Title: Uncharacterized protein (SAOUHSC_02827) in Staphylococcus aureus [Q2FVA6]

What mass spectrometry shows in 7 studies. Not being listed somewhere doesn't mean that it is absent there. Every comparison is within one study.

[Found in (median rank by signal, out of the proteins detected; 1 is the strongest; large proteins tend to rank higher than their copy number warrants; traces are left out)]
cultured cells | #640 of 1500 (5 studies, 280 to 790)

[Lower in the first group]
ciprofloxacin-resistant Staphylococcus aureus (strain NCTC 8325 background) vs ciprofloxacin-sensitive Staphylococcus aureus (strain NCTC 8325 background) | ciprofloxacin-resistant vs ciprofloxacin-sensitive strain, both in TSB medium | 2× (n=3)
Staphylococcus aureus USA300 JE2 strains grown in Mueller-Hinton broth | monensin-resistant mutant 2 vs susceptible parent strain | 1.5× (n=2)
Staphylococcus aureus USA300 JE2 strains grown in Mueller-Hinton broth | monensin-resistant mutant 4 vs susceptible parent strain | 1.7× (n=2)